Enterococcus faecalis Arginine deiminase (arcA)

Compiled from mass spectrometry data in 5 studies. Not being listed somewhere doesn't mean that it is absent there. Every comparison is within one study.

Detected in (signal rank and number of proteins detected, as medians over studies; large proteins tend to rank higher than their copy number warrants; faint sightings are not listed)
- cultured cells  no. 77 of 1700 (3 studies, 25 to 320)
- biofilm (Proteus mirabilis with Enterococcus faecalis)  no. 230 of 5000 (1 study)

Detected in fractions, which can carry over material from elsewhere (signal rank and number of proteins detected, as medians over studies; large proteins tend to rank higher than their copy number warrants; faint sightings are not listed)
- cultured cells, soluble fraction  no. 72 of 1500 (1 study)

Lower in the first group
- 4 h vs 1 h after dilution into fresh BHI [Enterococcus faecalis OG1RF cultures in BHI broth]: 3× (n=3)
- 6 h vs 1 h after dilution into fresh BHI [Enterococcus faecalis OG1RF cultures in BHI broth]: 2.1× (n=3)